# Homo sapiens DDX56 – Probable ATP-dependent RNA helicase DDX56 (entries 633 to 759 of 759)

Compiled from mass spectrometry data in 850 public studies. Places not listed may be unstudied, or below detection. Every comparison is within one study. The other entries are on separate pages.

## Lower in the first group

* day 8 vs day 0 of neuronal differentiation [H9 human embryonic stem cells differentiating into induced neurons by NGN2 induction]: 1.9-fold (n=2); this study has 2 more such comparisons
* day 7 of neuronal induction vs undifferentiated iPSCs [human iPSC-derived cells carrying doxycycline-inducible NGN2, cultured feeder-free]: 3-fold (n=3)
* day 14 of neuronal induction vs undifferentiated iPSCs [human iPSC-derived cells carrying doxycycline-inducible NGN2, cultured feeder-free]: 2.9-fold (n=3)
* day 60 vs day 5 of maturation, wild type [human iPSC-derived cardiomyocytes]: 6.6-fold (n=3)
* day 60 vs day 5 of maturation, cTnC D65A mutant [human iPSC-derived cardiomyocytes]: 4.4-fold (n=3)
* iPSC-derived endothelial cells (day 21) vs undifferentiated iPSCs [human iPSC-derived endothelial cells vs human induced pluripotent stem cells]: 2.5-fold (n=3)
* day 17 of differentiation vs day 0 [human induced pluripotent stem cells differentiated into keratinocytes in culture]: 2.6-fold (n=5)
* day 7 of neuronal differentiation vs undifferentiated iPSCs [human KOLF2.1J iPSCs differentiated into neurons in culture]: 1.7-fold (n=5)
* day 10 of neuronal differentiation vs undifferentiated iPSCs [human KOLF2.1J iPSCs differentiated into neurons in culture]: 2.5-fold (n=5)
* day 14 of neuronal differentiation vs undifferentiated iPSCs [human KOLF2.1J iPSCs differentiated into neurons in culture]: 3.3-fold (n=5)
* day 21 of neuronal differentiation vs undifferentiated iPSCs [human KOLF2.1J iPSCs differentiated into neurons in culture]: 3.8-fold (n=5)
* day 28 of neuronal differentiation vs undifferentiated iPSCs [human KOLF2.1J iPSCs differentiated into neurons in culture]: 4.2-fold (n=5)
* day 21 of differentiation vs day 0 iPSCs [human Ff-I01 iPSCs differentiated into hepatocyte-like cells in 2D culture]: 1.8-fold (n=3)
* apical-out suspension culture vs Matrigel culture, both in differentiation medium for 6 days [human jejunal enteroids derived from adult stem cells]: 4-fold (n=4)
* ATP6V1E1 knockdown vs non-targeting control [lysosomes isolated by Lyso-IP from human K562 CRISPRi cells (total lysosomal extract)]: 2.6-fold (n=3)
* 10 nM R1881 vs ethanol vehicle [human LNCaP cells grown in charcoal-stripped serum medium]: 1.6-fold (n=3)
* day 15 of differentiation vs day 0, wild type [human LUHMES cells differentiated towards neurons in culture]: 5.9-fold (n=3)
* CL1-5 cell line vs CL1-0 cell line [membrane proteins from human lung adenocarcinoma cell lines]: 1.7-fold (n=3)
* TGF-β1 (10 days) vs untreated [human MCF10A cells]: 1.4-fold (n=2)
* long-term estrogen-deprived (LTED) cells in their own estrogen-free medium vs parental cells in normal medium [human MCF7 breast cancer cells]: 2-fold (n=3)
* long-term estrogen deprivation vs parental regular medium [human MCF7 breast cancer cells]: 2-fold (n=3)
* fixed for 24 h (1) vs fresh [single human MDA cells]: 1.9-fold (n=19)
* cisplatin-resistant vs cisplatin-sensitive [human MDA-MB-231 triple-negative breast cancer cells]: 1.6-fold (n=3)
* palbociclib (7 days) vs DMSO, in serum-containing medium [human MDA-MB-231 breast cancer cells]: 2.1-fold (n=2)
* palbociclib (7 days) vs DMSO, serum-free medium for the last 24 h [human MDA-MB-231 breast cancer cells]: 1.5-fold (n=3)
* actinomycin D (18 h) vs untreated [human MDA-MB-231 breast cancer cells]: quantified only in untreated (n=5)
* BMH-21 (18 h) vs untreated [human MDA-MB-231 breast cancer cells]: 2.7-fold (n=5)
* MDA-MB-231 triple-negative breast cancer cells vs non-tumorigenic MCF-10A cells [human MDA-MB-231 breast cancer cells vs human MCF-10A breast epithelial cells]: 2.4-fold (n=9)
* E14 (1 µM, 18 h) vs DMSO [human MM.1S multiple myeloma cells]: 1.7-fold (n=4)
* PMA vs untreated [human MO3.13 oligodendroglial cell line]: 2.3-fold (n=3)
* day 21 neural stem cells vs day 0 iPSCs [3D neural stem cell spheroids derived from human SBAD2 iPSCs by neural induction vs human SBAD2 induced pluripotent stem cells]: quantified only in hiPSC D0 (n=5)
* wheldone (1 µM, 24 h) vs DMSO [human OV231 ovarian cancer cells]: 1.6-fold (n=3)
* wheldone (1 µM, 24 h) vs DMSO [human OVCAR3 ovarian cancer cells]: 1.5-fold (n=3)
* RMC-7977 (168 h) vs DMSO [human PANC-1 pancreatic cancer cells]: 1.7-fold (n=3)
* 500 nM brequinar (24 h) vs DMSO [human PaTu-8902 pancreatic cancer cells]: 1.8-fold (n=3)
* 5 uM brequinar (24 h) vs DMSO [human PaTu-8902 pancreatic cancer cells]: 3.2-fold (n=3)
* 500 nM brequinar (7 days) vs DMSO [human PaTu-8902 pancreatic cancer cells]: 2.4-fold (n=3)
* 5 uM brequinar (7 days) vs DMSO [human PaTu-8902 pancreatic cancer cells]: 2.9-fold (n=3)
* 500 nM brequinar (24 h) vs DMSO [human PaTu-8988T pancreatic cancer cells]: 1.4-fold (n=3)
* 5 uM brequinar (24 h) vs DMSO [human PaTu-8988T pancreatic cancer cells]: 3.9-fold (n=3)
* hypoxia (1% O2, 24 h) vs normoxia (20% O2, 24 h) [primary proximal tubular epithelial cells cultured from human kidney]: 1.4-fold (n=3)
* day 3 vs day 0 of neuronal induction, 2D culture [human ReNcell neural stem cells differentiated into neurons]: 2-fold (n=2)
* day 8 vs day 0 of neuronal induction, 2D culture [human ReNcell neural stem cells differentiated into neurons]: 2.3-fold (n=2)
* day 18 vs day 0 of neuronal induction, 2D culture [human ReNcell neural stem cells differentiated into neurons]: 2.2-fold (n=2)
* day 3 vs day 0 of neuronal induction, 3D culture [human ReNcell neural stem cells differentiated into neurons]: 1.6-fold (n=2); this study has 2 more such comparisons
* 6 h recovery vs no recovery after 1.75 mM formaldehyde, wild type [DNA-cross-linked proteins purified (PxP) from human RPE1 cells]: 2.7-fold (n=3)
* CTCF degradation by IAA (48 h) vs untreated [human SEM B-cell acute lymphoblastic leukemia cells carrying an auxin-inducible degron on CTCF]: 1.3-fold (n=3)
* retinoic acid in 10% FBS for 6 days vs undifferentiated [human SH-SY5Y neuroblastoma cells]: 1.6-fold (n=3)
* retinoic acid then retinoic acid plus TPA in 10% FBS for 6 days vs undifferentiated [human SH-SY5Y neuroblastoma cells]: 1.6-fold (n=3)
* retinoic acid in 3% FBS for 6 days vs undifferentiated [human SH-SY5Y neuroblastoma cells]: 1.7-fold (n=3)
* retinoic acid then retinoic acid plus TPA in 3% FBS for 6 days vs undifferentiated [human SH-SY5Y neuroblastoma cells]: 1.9-fold (n=3)
* 3D culture vs 2D culture [human SK-HEP-1 hepatocellular carcinoma cells]: 1.6-fold (n=4)
* 8 days vs 0 min of differentiation [human pluripotent stem cells differentiating into cerebral organoids]: 1.3-fold (n=4)
* oxaliplatin vs untreated, both with scramble siRNA [human SW620 colorectal cancer cells]: quantified only in siScramble (n=3)
* oxaliplatin vs untreated, both with OGT knockdown [human SW620 colorectal cancer cells]: quantified only in siOGT (n=3)
* SW620 vs SW480 cells [human SW620 colorectal adenocarcinoma cells vs human SW480 colorectal adenocarcinoma cells]: 1.5-fold (n=3)
* Semliki Forest virus infection vs mock [human THP-1 cells]: 1.7-fold (n=4)
* MVA infection (4 h) vs mock-infected (4 h) [PMA-differentiated human THP-1 macrophages]: 1.5-fold (n=2)
* MVA infection (12 h) vs mock-infected (12 h) [PMA-differentiated human THP-1 macrophages]: 2-fold (n=2)
* MVA infection with cytosine arabinoside (12 h) vs mock-infected (12 h) [PMA-differentiated human THP-1 macrophages]: 2-fold (n=2)
* heat-inactivated MVA (12 h) vs mock-infected (12 h) [PMA-differentiated human THP-1 macrophages]: 1.4-fold (n=2)
* PMA-differentiated M0 macrophages vs undifferentiated THP-1 monocytes [PMA-differentiated human THP-1 macrophages vs human THP-1 cells]: 2.2-fold (n=3)
* DON vs untreated [human U1 promonocytic cells latently infected with HIV-1]: 1.8-fold (n=3)
* DON plus prostratin vs untreated [human U1 promonocytic cells latently infected with HIV-1]: 1.9-fold (n=3)
* DON vs untreated [human U937 promonocytic cells]: 1.7-fold (n=3)
* DON plus prostratin vs untreated [human U937 promonocytic cells]: 1.7-fold (n=3)
* aging vs control [human WI-38 fibroblast cells]: 1.8-fold

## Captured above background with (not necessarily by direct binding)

* anti-SND1 pull-down vs IgG, uninfected cells [co-immunoprecipitations from human A549-ACE2 cells]: 2.2-fold (n=2)
* AMANZI G RNA pull-down vs sense control RNA pull-down [RNA pull-downs from nuclear extract of human cultured cells]: 2-fold (n=3)
* 45S rRNA FISH+ labeling vs control [streptavidin pull-downs of biotinylated proteins from fixed human cultured cells]: quantified only in 45S rRNA FISH+ (n=3)
* PHB2-BirA*-Flag pull-down vs BirA*-Flag alone [streptavidin pull-downs from human cultured cells expressing BirA*-Flag fusions]: 3-fold (n=3)
* guanidine-extracted ECM-enriched fraction vs tissue lysis buffer soluble fraction [engineered vascular tissues (fibrin-based 3D hydrogels) from primary human aortic smooth muscle cells, deglycosylated]: 9.4-fold (n=7)
* RNase H digestion of 28S rRNA vs no RNase H [UV-crosslinked human HCT116 cells, RNA-crosslinked proteins released by targeted RNase H digestion]: 2-fold (n=5)
* DDX5 IP vs IgG IP, mock-infected [anti-DDX5 immunoprecipitates from human HCT116 cells]: quantified only in Mock DDX5 (n=2)
* DDX5 IP vs IgG IP, SINV-infected [anti-DDX5 immunoprecipitates from human HCT116 cells]: quantified only in SINV DDX5 (n=3)
* anti-IGF2BP3 pull-down vs control IgG, DMSO vehicle [anti-IGF2BP3 or control IgG immunoprecipitates from human HCT116 cells]: quantified only in IGF2BP3 DMSO (n=3)
* anti-IGF2BP3 pull-down with RNase wash vs control IgG, DMSO vehicle [anti-IGF2BP3 or control IgG immunoprecipitates from human HCT116 cells]: quantified only in IGF2BP3 DMSO RNase (n=3)
* UTP4-GFP pull-down vs control [anti-GFP pull-downs from human HCT116 cells]: 3.6-fold (n=3)
* RPS3A-GFP pull-down vs untagged control [anti-GFP pull-downs from human HCT116 cells]: 2.5-fold (n=3)
* TSR1-GFP pull-down vs untagged control [anti-GFP pull-downs from human HCT116 cells]: 3.6-fold (n=3)
* GTPBP4-GFP pull-down vs untagged control [GFP-trap pull-downs from human HCT116 cells]: 2.4-fold (n=3)
* RPN11-tag pull-down vs untagged wild-type control, both crosslinked [streptavidin pull-downs from human HCT116 cells]: quantified only in RPN11 bait (n=2)
* wild-type FUBI-eS30-StHA pull-down vs HASt-GFP pull-down [StrepTactin pull-downs from human HEK293 Flp-In T-REx cells]: quantified only in FUBI-eS30 WT (n=3)
* G73,74A FUBI-eS30-StHA pull-down vs HASt-GFP pull-down [StrepTactin pull-downs from human HEK293 Flp-In T-REx cells]: quantified only in G73,74A mutant (n=3)
* G74V FUBI-eS30-StHA pull-down vs HASt-GFP pull-down [StrepTactin pull-downs from human HEK293 Flp-In T-REx cells]: quantified only in G74V mutant (n=3)
* full-length RNPS1-UltraID vs NLS-UltraID control [streptavidin pull-downs of biotinylated proteins from human HEK293 Flp-In T-REx cells expressing Myc-UltraID constructs]: 2.1-fold (n=4)
* KAT6A wild-type pull-down vs GFP alone [anti-FLAG pull-downs from human HEK293 cells stably expressing FLAG-HA-tagged proteins]: quantified only in KAT6A wild-type (n=2)
* EHMT2-BirA*Flag pull-down vs BirA*Flag alone [streptavidin pull-downs from human HEK293 cells]: 4.8-fold (n=3)
* Flag-GNL3 pull-down vs Flag vector control pull-down [anti-Flag pull-downs from human HEK293 cells stably expressing Flag vector or Flag-GNL3]: quantified only in Flag-GNL3 (n=3)
* YAP1 antibody IP in parental cells vs YAP1 antibody IP in YAP1 knockout cells [endogenous immunopurifications from human HEK293A cells]: 3.3-fold (n=3)
* TurboID-RNF10 (24 h) pull-down vs TurboID-eGFP (6 h induction) pull-down [streptavidin pull-downs of biotinylated proteins from human HEK293 Flp-In cells expressing TurboID-RNF10 vs streptavidin pull-downs of biotinylated proteins from human HEK293 Flp-In cells expressing TurboID-eGFP]: 2.3-fold (n=3)
* organic solvent extraction followed by Ti4+-IMAC capture vs total cell lysate [human 293T cells]: 16-fold (n=3)
* organic solvent extraction of cross-linked nucleic acid-protein complexes vs total cell lysate [human 293T cells]: 5.5-fold (n=3)
* ZBTB11-GFP pull-down vs GFP alone [anti-GFP chromatin pull-downs from human HEK293T cells with doxycycline-induced GFP-tagged protein]: quantified only in ZBTB11-GFP (n=2)
* GFP-TRIB2 pull-down vs GFP alone [anti-GFP pull-downs from human HEK293T cells transiently expressing GFP-fusion proteins]: 3.1-fold (n=3)
* CEP70 CC1-2 fragment pull-down vs RAF1 control pull-down [anti-FLAG pull-downs from human HEK293T cells transfected with N-terminal Strep-Flag-tagged constructs]: 15-fold (n=6)
* FLAG-SpCas9 wild type pull-down vs FLAG empty vector [anti-FLAG pull-downs from human HEK293T cells]: 4.6-fold (n=3)
* FLAG-SpCas9 EAAE mutant pull-down vs FLAG empty vector [anti-FLAG pull-downs from human HEK293T cells]: 2.7-fold (n=2)
* K1 anti-dsRNA antibody pull-down vs control, after RNase T1 treatment [anti-dsRNA antibody pull-downs from RNase T1-treated human HEK293T cell lysate]: quantified only in K1 antibody (n=4)
* AKAP2 pull-down vs empty vector pull-down [Strep-Tactin pull-downs from human HEK293T cells]: quantified only in AKAP2 bait (n=3)
* SRRM2 S1444P-mVenus pull-down vs mVenus alone [anti-GFP pull-downs from human HEK293T cells]: quantified only in SRRM2 S1444P (n=3)
* His6-Max pull-down vs His6-GFP control pull-down [His6-tagged bait pull-downs on m-IMAC columns from human MCF-7 cell lysate]: 2.9-fold (n=3, technical repeats)
* FLAG-CT45 pull-down vs FLAG alone [anti-FLAG pull-downs from human OVCAR5 cells]: quantified only in FLAG-CT45 (n=3)
* Flag-VHL pull-down vs control pull-down [anti-FLAG pull-downs from human RCC4 cells]: quantified only in Flag-VHL (n=3)
* surface-biotinylated capture vs control capture, normoxia [streptavidin pull-downs from human U87MG glioma cells]: quantified only in Surface normoxia (n=3)

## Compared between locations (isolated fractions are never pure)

* late vs early endosomes, infected without amphotericin B [Homo sapiens A549 cells]: 1.5-fold lower (n=3)
* nucleus vs cytosol, resting cells [Homo sapiens CD4+ T cells]: 2.5-fold higher (n=3)
* nucleus vs cytoplasm in mock-infected cells [Homo sapiens cultured cells]: 110-fold higher (n=4)
* FOXJ1-positive vs FOXJ1-negative epithelium [laser-microdissected epithelial cells from human fallopian tube lesions and high-grade serous carcinoma]: 1.7-fold lower (n=25)
* fibroblasts vs iPSCs [Homo sapiens]: 1.6-fold lower (n=3)
* foreskin fibroblasts vs H9 embryonic stem cells [Homo sapiens]: 1.3-fold lower (n=3)
* foreskin fibroblasts vs HS980 embryonic stem cells [Homo sapiens]: 1.4-fold lower (n=3)
* nuclear vs cytoplasmic fraction, mock-infected [Homo sapiens foreskin fibroblasts]: 30-fold higher (n=3)
* nuclear fraction vs cytoplasmic fraction [Homo sapiens HEK293F cells]: 14-fold higher (n=4)
* microsomes vs cell lysate [human HEK293T cells expressing cleavable epitope-tagged REEP5]: 2.5-fold higher (n=3)
* microsomes vs cell lysate [human HEK293T cells expressing cleavable epitope-tagged SEC61b]: 2.5-fold higher (n=3)
* hepatic stellate cells vs hepatocytes [Homo sapiens]: 4.6-fold higher (n=3)
* HUVECs vs iPSCs [Homo sapiens]: 3.2-fold lower (n=3)
* hiPS cells vs HEK293 cells, both carrying inducible KRAB-dCas9 [Homo sapiens]: 1.8-fold lower (n=3)
* neurites vs somata, wild-type ZNF804A [Homo sapiens iPSC-derived cortical neurons]: 2.6-fold lower (n=5)
* 100,000 g pellet vs 10,000 g pellet [extracellular vesicles from conditioned medium of human Jurkat cells]: 1.9-fold lower (n=3)
* KURAMOCHI vs OVSAHO cells [Homo sapiens]: 1.7-fold lower (n=6)
* KURAMOCHI vs NIHOVCAR3 cells [Homo sapiens]: 2.2-fold lower (n=6)
* KURAMOCHI vs CAOV3 cells [Homo sapiens]: 2.1-fold lower (n=6)
* PC3 vs 22RV1 cells, both vehicle controls in full medium [Homo sapiens]: 1.8-fold higher (n=2)

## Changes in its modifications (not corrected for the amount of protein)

* K337 acetylation (Q9NY93): HDAC3 knockout with catalytically inactive HDAC3 vs wild type [human HAP1 cells]: 1.6-fold higher (n=3)
* K513 acetylation (Q9NY93): HDAC3 knockout with catalytically inactive HDAC3 vs wild type [human HAP1 cells]: 1.4-fold higher (n=3)